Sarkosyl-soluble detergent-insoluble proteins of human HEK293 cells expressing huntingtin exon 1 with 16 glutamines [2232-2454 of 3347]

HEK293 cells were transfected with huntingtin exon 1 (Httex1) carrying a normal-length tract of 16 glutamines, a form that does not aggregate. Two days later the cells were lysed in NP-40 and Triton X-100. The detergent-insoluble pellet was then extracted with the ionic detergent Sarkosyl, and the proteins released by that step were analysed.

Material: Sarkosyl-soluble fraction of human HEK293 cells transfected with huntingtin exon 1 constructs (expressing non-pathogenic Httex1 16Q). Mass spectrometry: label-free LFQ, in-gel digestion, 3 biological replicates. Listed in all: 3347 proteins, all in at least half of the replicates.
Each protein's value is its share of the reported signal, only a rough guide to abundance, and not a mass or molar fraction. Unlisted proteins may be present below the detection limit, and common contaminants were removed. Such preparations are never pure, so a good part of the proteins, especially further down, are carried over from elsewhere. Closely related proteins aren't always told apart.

rank	gene	protein name	amount (ppm)	usual location
2232	CCDC9	Coiled-coil domain-containing protein 9	11	
2233	SREK1IP1	Protein SREK1IP1	11	
2234	COPA	Coatomer subunit alpha	11	cytoplasm and Golgi
2235	CAMK2G	Calcium/calmodulin-dependent protein kinase type II subunit gamma	11	sarcoplasmic reticulum membrane
2236	GATAD1	GATA zinc finger domain-containing protein 1	11	nucleus
2237	PRKACA	cAMP-dependent protein kinase catalytic subunit alpha	11	cytoplasm and cell membrane
2238	PDCD10	Programmed cell death protein 10	11	cytoplasm and Golgi
2239	ACTN1	Alpha-actinin-1	11	cytoplasm and cytoskeleton
2240	MITD1	MIT domain-containing protein 1	11	late endosome membrane and midbody
2241	KMT2B	Histone-lysine N-methyltransferase 2B	11	nucleus
2242	POM121	Nuclear envelope pore membrane protein POM 121	11	nucleus and nuclear pore complex
2243	DYNC1LI1	Cytoplasmic dynein 1 light intermediate chain 1	11	cytoplasm and chromosome
2244	RFLNB	Refilin-B	11	cytoplasm and cytoskeleton
2245	HTATSF1	17S U2 SnRNP complex component HTATSF1	11	nucleus and chromosome
2246	UCHL1	Ubiquitin carboxyl-terminal hydrolase isozyme L1	11	cytoplasm and endoplasmic reticulum
2247	FOXK2	Forkhead box protein K2	11	nucleus and cytoplasm
2248	MED14	Mediator of RNA polymerase II transcription subunit 14	11	nucleus
2249	LMO7	LIM domain only protein 7	11	
2250	LRIF1	Ligand-dependent nuclear receptor-interacting factor 1	11	chromosome and nucleus
2251	NCAPG	Condensin complex subunit 3	11	nucleus and cytoplasm
2252	MAPK1	Mitogen-activated protein kinase 1	11	cytoplasm and cytoskeleton
2253	KIF7	Kinesin-like protein KIF7	11	cell projection and cilium
2254	DAXX	Death domain-associated protein 6	11	cytoplasm and nucleus
2255	MARCKSL1	MARCKS-related protein	11	cytoplasm and cytoskeleton
2256	GINS3	DNA replication complex GINS protein PSF3	11	nucleus and chromosome
2257	GYS1	Glycogen [starch] synthase, muscle	11	
2258	TALDO1	Transaldolase	11	nucleus and cytoplasm
2259	ODF2	Outer dense fiber protein 2	11	cytoplasm and cytoskeleton
2260	ZNF131	Zinc finger protein 131	11	nucleus
2261	KLF12	Krueppel-like factor 12	11	nucleus
2262	DNMT3B	DNA (cytosine-5)-methyltransferase 3B	11	nucleus
2263	CCDC77	Coiled-coil domain-containing protein 77	11	
2264	MCM10	Protein MCM10 homolog	11	nucleus
2265	ARID4B	AT-rich interactive domain-containing protein 4B	11	nucleus and cytoplasm
2266	MTPN	Myotrophin	11	cytoplasm and nucleus
2267	NEK2	Serine/threonine-protein kinase Nek2	11	nucleus and nucleolus
2268	NR2C2	Nuclear receptor subfamily 2 group C member 2	11	nucleus
2269	CDC123	Translation initiation factor eIF2 assembly protein	11	cytoplasm
2270	HSPBP1	Hsp70-binding protein 1	11	
2271	MTHFD1L	Monofunctional C1-tetrahydrofolate synthase, mitochondrial	11	mitochondrion
2272	UBN1	Ubinuclein-1	11	nucleus and nucleoplasm
2273	SAC3D1	SAC3 domain-containing protein 1	10	cytoplasm and cytoskeleton
2274	MGME1	Mitochondrial genome maintenance exonuclease 1	10	mitochondrion
2275	SMAD5	Mothers against decapentaplegic homolog 5	10	cytoplasm and nucleus
2276	OTUD6B	Deubiquitinase OTUD6B	10	
2277	MED1	Mediator of RNA polymerase II transcription subunit 1	10	nucleus
2278	KIF5B	Kinesin-1 heavy chain	10	cytoplasm and cytoskeleton
2279	CETN3	Centrin-3	10	cytoplasm and cytoskeleton
2280	ECHS1	Enoyl-CoA hydratase, mitochondrial	10	mitochondrion
2281	RNF20	E3 ubiquitin-protein ligase BRE1A	10	nucleus
2282	CEP20	Centrosomal protein 20	10	cytoplasm and cytoskeleton
2283	SPIN4	Spindlin-4	10	cytoplasm and nucleus
2284	CKS1B	Cyclin-dependent kinases regulatory subunit 1	10	
2285	DNAJB11	DnaJ homolog subfamily B member 11	10	endoplasmic reticulum
2286	POLDIP2	Polymerase delta-interacting protein 2	10	mitochondrion and nucleus
2287	SAP130	Histone deacetylase complex subunit SAP130	10	nucleus
2288	CASK	Peripheral plasma membrane protein CASK	10	nucleus and cytoplasm
2289	KAT5	Histone acetyltransferase KAT5	10	nucleus and chromosome
2290	GMFB	Glia maturation factor beta	10	
2291	ECT2	Protein ECT2	10	nucleus and cytoplasm
2292	ASDURF	ASNSD1 upstream open reading frame protein	10	cytoplasm
2293	MTA3	Metastasis-associated protein MTA3	10	nucleus and cytoplasm
2294	PREB	Guanine nucleotide-exchange factor SEC12	10	endoplasmic reticulum and nucleus
2295	TADA1	Transcriptional adapter 1	10	nucleus
2296	NHEJ1	Non-homologous end-joining factor 1	10	nucleus and chromosome
2297	EGLN1	Egl nine homolog 1	10	cytoplasm and nucleus
2298	CENPQ	Centromere protein Q	10	nucleus and chromosome
2299	ALDH2	Aldehyde dehydrogenase, mitochondrial	10	mitochondrion
2300	PUM2	Pumilio homolog 2	10	cytoplasm and cytoplasmic granule
2301	ARHGDIA	Rho GDP-dissociation inhibitor 1	10	cytoplasm
2302	ANP32E	Acidic leucine-rich nuclear phosphoprotein 32 family member E	10	cytoplasm and nucleus
2303	TIMELESS	Protein timeless homolog	10	nucleus and chromosome
2304	NELFA	Negative elongation factor A	10	nucleus
2305	HPF1	Histone PARylation factor 1	10	chromosome and nucleus
2306	YARS2	Tyrosine--tRNA ligase, mitochondrial	10	mitochondrion
2307	CCNL1	Cyclin-L1	9.9	nucleus and nucleoplasm
2308	MRPS16	Small ribosomal subunit protein bS16m	9.9	mitochondrion
2309	E4F1	E4F transcription factor 1	9.9	
2310	SMARCAD1	SWI/SNF-related matrix-associated actin-dependent regulator of chromatin subfamily A containing DEAD/H box 1	9.9	nucleus and chromosome
2311	ATP6V1D	V-type proton ATPase subunit D	9.9	membrane and cytoplasmic vesicle
2312	ZNF592	Zinc finger protein 592	9.9	nucleus
2313	AP3S2/ARPIN	AP-3 complex subunit sigma-2	9.9	Golgi and cytoplasmic vesicle membrane
2314	OBI1	ORC ubiquitin ligase 1	9.8	chromosome
2315	ZCCHC7	Zinc finger CCHC domain-containing protein 7	9.8	nucleus and nucleolus
2316	INTS8	Integrator complex subunit 8	9.8	nucleus and chromosome
2317	TRUB1	Pseudouridylate synthase TRUB1	9.8	nucleus and cytoplasm
2318	SHPRH	E3 ubiquitin-protein ligase SHPRH	9.8	
2319	CC2D1A	Coiled-coil and C2 domain-containing protein 1A	9.8	cytoplasm and nucleus
2320	AFDN	Afadin	9.8	cell junction and adherens junction
2321	HOXA9	Homeobox protein Hox-A9	9.8	nucleus and cytoplasm
2322	PSMC5	26S proteasome regulatory subunit 8	9.7	cytoplasm and nucleus
2323	OCLN	Occludin	9.7	cell membrane and cell junction
2324	SUDS3	Sin3 histone deacetylase corepressor complex component SDS3	9.7	nucleus
2325	EDRF1	Erythroid differentiation-related factor 1	9.7	nucleus
2326	YAF2	YY1-associated factor 2	9.7	nucleus
2327	MAPRE2	Microtubule-associated protein RP/EB family member 2	9.7	cytoplasm and cytoskeleton
2328	ARF4	ADP-ribosylation factor 4	9.7	Golgi and membrane
2329	MLLT1	Protein ENL	9.6	nucleus
2330	CCDC138	Coiled-coil domain-containing protein 138	9.6	
2331	MRPL49	Large ribosomal subunit protein mL49	9.6	mitochondrion
2332	CCDC71L	Coiled-coil domain-containing protein 71L	9.6	
2333	MRPL47	Large ribosomal subunit protein uL29m	9.6	mitochondrion
2334	PBX1	Pre-B-cell leukemia transcription factor 1	9.6	nucleus
2335	HMGN3	High mobility group nucleosome-binding domain-containing protein 3	9.6	nucleus
2336	ZHX1	Zinc fingers and homeoboxes protein 1	9.5	nucleus
2337	KMT5A	N-lysine methyltransferase KMT5A	9.5	nucleus and chromosome
2338	RNH1	Ribonuclease inhibitor	9.5	cytoplasm and nucleus
2339	ACD	Adrenocortical dysplasia protein homolog	9.5	nucleus and chromosome
2340	ULBP3	UL16-binding protein 3	9.5	cell membrane
2341	CLDND1	Claudin domain-containing protein 1	9.5	
2342	TARBP2	RISC-loading complex subunit TARBP2	9.4	cytoplasm and perinuclear region
2343	RNASEH2C	Ribonuclease H2 subunit C	9.4	nucleus
2344	RNASEH2A	Ribonuclease H2 subunit A	9.4	nucleus
2345	FLYWCH1	FLYWCH-type zinc finger-containing protein 1	9.4	nucleus and chromosome
2346	PIP5K1A	Phosphatidylinositol 4-phosphate 5-kinase type-1 alpha	9.4	cell membrane and cytoplasm
2347	MLLT3	Protein AF-9	9.4	nucleus and chromosome
2348	CHMP1A	Charged multivesicular body protein 1a	9.4	cytoplasm and endosome membrane
2349	CEBPB	CCAAT/enhancer-binding protein beta	9.4	nucleus and cytoplasm
2350	NKX2-5	Homeobox protein Nkx-2.5	9.3	nucleus
2351	PSMD2	26S proteasome non-ATPase regulatory subunit 2	9.3	
2352	TDRD3	Tudor domain-containing protein 3	9.3	cytoplasm and nucleus
2353	KDM2B	Lysine-specific demethylase 2B	9.3	nucleus and nucleolus
2354	ERBIN	Erbin	9.3	cell junction and hemidesmosome
2355	HPRT1	Hypoxanthine-guanine phosphoribosyltransferase	9.3	cytoplasm
2356	CDX2	Homeobox protein CDX-2	9.3	nucleus
2357	PNP	Purine nucleoside phosphorylase	9.3	cytoplasm
2358	ULBP2	UL16-binding protein 2	9.3	cell membrane and endoplasmic reticulum
2359	PSMB3	Proteasome subunit beta type-3	9.3	cytoplasm and nucleus
2360	MAGT1	Dolichyl-diphosphooligosaccharide--protein glycosyltransferase subunit MAGT1	9.2	cell membrane and endoplasmic reticulum
2361	RNPC3	RNA-binding region-containing protein 3	9.2	nucleus
2362	ZNHIT2	Zinc finger HIT domain-containing protein 2	9.2	
2363	MRPL9	Large ribosomal subunit protein bL9m	9.2	mitochondrion
2364	ZNF143	Zinc finger protein 143	9.2	nucleus
2365	SDC1	Syndecan-1	9.2	membrane and secreted
2366	MCRIP2	MAPK regulated corepressor interacting protein 2	9.2	cytoplasm and stress granule
2367	LIN7A	Protein lin-7 homolog A	9.1	cell membrane and basolateral cell membrane
2368	NRF1	Nuclear respiratory factor 1	9.1	nucleus
2369	TOMM34	Mitochondrial import receptor subunit TOM34	9.1	cytoplasm and mitochondrion
2370	GSK3B	Glycogen synthase kinase-3 beta	9.1	cytoplasm and nucleus
2371	PATZ1	POZ-, AT hook-, and zinc finger-containing protein 1	9.1	nucleus
2372	KDM5B	Lysine-specific demethylase 5B	9.1	nucleus
2373	TSFM	Elongation factor Ts, mitochondrial	9.1	mitochondrion
2374	UFM1	Ubiquitin-fold modifier 1	9.1	nucleus and cytoplasm
2375	METTL13	eEF1A lysine and N-terminal methyltransferase	9.1	cytoplasm and nucleus
2376	MRPS18B	Small ribosomal subunit protein mS40	9.1	mitochondrion
2377	PRDX4	Peroxiredoxin-4	9.1	cytoplasm and endoplasmic reticulum
2378	VPS29	Vacuolar protein sorting-associated protein 29	9	cytoplasm and membrane
2379	CSNK1D	Casein kinase I isoform delta	9	cytoplasm and nucleus
2380	AKAP1	A-kinase anchor protein 1, mitochondrial	9	mitochondrion
2381	NDUFA2	NADH dehydrogenase [ubiquinone] 1 alpha subcomplex subunit 2	9	mitochondrion
2382	MAD2L2	Mitotic spindle assembly checkpoint protein MAD2B	8.9	nucleus and cytoplasm
2383	CBX6	Chromobox protein homolog 6	8.9	nucleus and chromosome
2384	ACLY	ATP-citrate synthase	8.9	cytoplasm and cytosol
2385	CDC20	Cell division cycle protein 20 homolog	8.9	cytoplasm and cytoskeleton
2386	GTF2F1	General transcription factor IIF subunit 1	8.9	nucleus
2387	VRK3	Serine/threonine-protein kinase VRK3	8.9	nucleus and cytoplasm
2388	SNCA	Alpha-synuclein	8.9	cytoplasm and membrane
2389	DCP1A	mRNA-decapping enzyme 1A	8.9	cytoplasm and p-body
2390	PSAT1	Phosphoserine aminotransferase	8.9	
2391	PAIP1	Polyadenylate-binding protein-interacting protein 1	8.9	cytoplasm
2392	MSANTD7	Myb/SANT-like DNA-binding domain-containing protein 7	8.9	
2393	NT5DC2	5'-nucleotidase domain-containing protein 2	8.9	cytoplasm
2394	SHOC2	Leucine-rich repeat protein SHOC-2	8.9	cytoplasm and nucleus
2395	CENPL	Centromere protein L	8.8	nucleus and chromosome
2396	PRR3	Proline-rich protein 3	8.8	
2397	SPATS2	Spermatogenesis-associated serine-rich protein 2	8.8	cytoplasm
2398	FANCI	Fanconi anemia group I protein	8.8	nucleus and cytoplasm
2399	HOXB6	Homeobox protein Hox-B6	8.8	nucleus
2400	ZNF771	Zinc finger protein 771	8.8	nucleus
2401	NAA25	N-alpha-acetyltransferase 25, NatB auxiliary subunit	8.8	cytoplasm
2402	CRKL	Crk-like protein	8.8	
2403	MAGI1	Membrane-associated guanylate kinase, WW and PDZ domain-containing protein 1	8.7	cell junction and tight junction
2404	CLK4	Dual specificity protein kinase CLK4	8.7	nucleus
2405	PALM	Paralemmin-1	8.7	cell membrane and cell projection
2406	MCM8	DNA helicase MCM8	8.7	nucleus and chromosome
2407	MRPL55	Large ribosomal subunit protein mL55	8.7	mitochondrion
2408	TLN1	Talin-1	8.6	cell projection and ruffle membrane
2409	ALDH3A2	Aldehyde dehydrogenase family 3 member A2	8.6	microsome membrane and endoplasmic reticulum
2410	NKAPD1	Uncharacterized protein NKAPD1	8.6	
2411	HOMER1	Homer protein homolog 1	8.6	cytoplasm and postsynaptic density
2412	HERC2	E3 ubiquitin-protein ligase HERC2	8.6	cytoplasm and cytoskeleton
2413	ZNF121	Zinc finger protein 121	8.6	nucleus
2414	COA6	Cytochrome c oxidase assembly factor 6 homolog	8.6	mitochondrion
2415	ELL	RNA polymerase II elongation factor ELL	8.5	nucleus and cajal body
2416	MARK3	MAP/microtubule affinity-regulating kinase 3	8.5	cell membrane and cell projection
2417	PMF1	Polyamine-modulated factor 1	8.5	nucleus and chromosome
2418	SETD1A	Histone-lysine N-methyltransferase SETD1A	8.5	nucleus and chromosome
2419	DIPK2A	Divergent protein kinase domain 2A	8.5	cytoplasmic vesicle and copi-coated vesicle
2420	DNM2	Dynamin-2	8.5	cytoplasm and cytoskeleton
2421	CEP57	Centrosomal protein of 57 kDa	8.4	nucleus and cytoplasm
2422	PARD3	Partitioning defective 3 homolog	8.4	cytoplasm and endomembrane system
2423	KAT2A	Histone acetyltransferase KAT2A	8.4	nucleus and chromosome
2424	EXO1	Exonuclease 1	8.4	nucleus
2425	LSM1	U6 snRNA-associated Sm-like protein LSm1	8.4	cytoplasm and p-body
2426	DDRGK1	DDRGK domain-containing protein 1	8.3	endoplasmic reticulum
2427	DHX34	Probable ATP-dependent RNA helicase DHX34	8.3	
2428	SDCBP	Syntenin-1	8.3	cell junction and focal adhesion
2429	MED18	Mediator of RNA polymerase II transcription subunit 18	8.3	nucleus
2430	ZFX/ZFY	Zinc finger X-chromosomal protein	8.3	nucleus
2431	MRPS31	Small ribosomal subunit protein mS31	8.3	mitochondrion
2432	MAP7	Ensconsin	8.3	cytoplasm and perinuclear region
2433	USP3	Ubiquitin carboxyl-terminal hydrolase 3	8.3	nucleus and cytoplasm
2434	TCEANC2	Transcription elongation factor A N-terminal and central domain-containing protein 2	8.2	nucleus
2435	MRPL3	Large ribosomal subunit protein uL3m	8.2	mitochondrion
2436	TINF2	TERF1-interacting nuclear factor 2	8.2	nucleus and chromosome
2437	CAD	Multifunctional protein CAD	8.2	cytoplasm and nucleus
2438	AHCY	Adenosylhomocysteinase	8.2	cytoplasm and melanosome
2439	RAB14	Ras-related protein Rab-14	8.2	recycling endosome and early endosome membrane
2440	FTL	Ferritin light chain	8.2	cytoplasmic vesicle and autophagosome
2441	GINS1	DNA replication complex GINS protein PSF1	8.2	nucleus and chromosome
2442	SEPTIN7	Septin-7	8.2	cytoplasm and chromosome
2443	GSPT1/GSPT2	Eukaryotic peptide chain release factor GTP-binding subunit ERF3A	8.1	
2444	VPS35	Vacuolar protein sorting-associated protein 35	8.1	cytoplasm and membrane
2445	RBM18	Probable RNA-binding protein 18	8.1	
2446	AIP	AH receptor-interacting protein	8.1	cytoplasm
2447	RPUSD4	Pseudouridylate synthase RPUSD4, mitochondrial	8	mitochondrion and nucleus
2448	GOT2	Aspartate aminotransferase, mitochondrial	8	mitochondrion and cell membrane
2449	PDCD4	Programmed cell death protein 4	8	nucleus and cytoplasm
2450	YTHDF3	YTH domain-containing family protein 3	8	cytoplasm and cytosol
2451	MED24	Mediator of RNA polymerase II transcription subunit 24	8	nucleus
2452	AGO1	Protein argonaute-1	8	cytoplasm and p-body
2453	SEC62	Translocation protein SEC62	7.9	endoplasmic reticulum
2454	RECQL	ATP-dependent DNA helicase Q1	7.9	nucleus